== matK – Maturase K, Arabidopsis thaliana [P56784] ==

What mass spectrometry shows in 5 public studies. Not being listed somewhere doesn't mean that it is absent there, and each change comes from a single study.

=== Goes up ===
  seeds of Arabidopsis thaliana accession Col-0; imbibed (48 h) vs after-ripened seeds, monosomal fraction: 7.2-fold (n=3)
  seedlings of Arabidopsis thaliana Col-0; clpc1 mutant vs wild type: 4.9-fold (n=3)
  8-day-old dark-grown seedlings of Arabidopsis thaliana; lon1-1 mutant vs wild type Col-0: 2.8-fold (n=3)

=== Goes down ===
  seeds of Arabidopsis thaliana accession Cvi-0 vs seeds of Arabidopsis thaliana accession Col-0; Cvi-0 vs Col-0, imbibed seeds, monosomal fraction: 17-fold (n=3)
  Arabidopsis thaliana Col-0 plants; nitrogen starvation vs control with nitrogen: 3.1-fold (n=4)
  Arabidopsis thaliana plants; nitrogen starvation vs control with nitrogen, in atg5 knockout: 3.9-fold (n=4)
  Arabidopsis thaliana plants; nitrogen starvation vs control with nitrogen, in atg7 knockout: 2.3-fold (n=4)

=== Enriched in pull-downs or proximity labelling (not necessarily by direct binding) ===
  anti-YFP pull-downs from rosettes of Arabidopsis thaliana plants; MKIP1-YFP pull-down vs wild-type Col-0 without YFP: 4.2-fold (n=3)